# Cemip (Cell migration-inducing and hyaluronan-binding protein), Mus musculus

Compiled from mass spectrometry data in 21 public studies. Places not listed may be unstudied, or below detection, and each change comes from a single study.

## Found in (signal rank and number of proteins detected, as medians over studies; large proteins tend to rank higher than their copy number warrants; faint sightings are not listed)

podocytes — rank 660 of 7400 (1 study)
calvarial osteoblasts — rank 860 of 4800 (1 study)
cortical astrocytes — rank 1300 of 6500 (1 study)
cardiac endothelial cells — rank 760 of 2100 (1 study)
pulmonary artery smooth muscle cells — rank 770 of 2200 (1 study)
lung fibroblasts — rank 1500 of 7100 (1 study)
primary neurons — rank 2600 of 9200 (1 study)
cortical neurons — rank 2400 of 6600 (2 studies, 2000 to 2700)
femur — rank 2900 of 6200 (1 study)
tenocytes — rank 3000 of 6200 (1 study)
forearm bone — rank 3100 of 6400 (1 study)
N9 microglia — rank 3400 of 6300 (1 study)
NSC-34 cells — rank 3800 of 6300 (1 study)
fibroblasts — rank 4500 of 7900 (1 study)
spinal cord neural stem cells — rank 3700 of 5400 (1 study)
blood myeloid cells — rank 4200 of 6000 (1 study)
lymph node T cells — rank 4800 of 7000 (1 study)

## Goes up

DSS colitis day 10 vs healthy [decellularized extracellular matrix of colon from mice]: quantified only in DSS day 10 (n=5)
32 °C vs 37 °C, both in 350 mOsm/l medium [quiescent primary lung fibroblasts from mice, grown to confluence in culture]: 1.8-fold (n=2)

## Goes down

1 µM angiotensin II vs control [small extracellular vesicles from mouse brain endothelial cells]: 1.9-fold (n=3)
cyclopiazonic acid (36 h) vs untreated [cranial motor neurons induced from mouse embryonic stem cells]: 1.8-fold (n=2)
day 21 vs day 7 of osteogenic differentiation [matrix vesicles isolated from extracellular matrix of MC3T3-E1 mouse osteoblast cultures]: 1.5-fold (n=3)
Tmed6 knockdown vs control [mouse MIN6 pancreatic beta-cells]: 1.9-fold (n=4)

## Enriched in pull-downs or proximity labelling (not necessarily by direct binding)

LysoTag lysosome IP vs mock IP, wild-type VPS35 [anti-HA pull-downs from immortalized mouse embryonic fibroblasts]: 15-fold (n=6)
LysoTag lysosome IP vs mock IP, VPS35 D620N [anti-HA pull-downs from immortalized mouse embryonic fibroblasts]: 17-fold (n=6)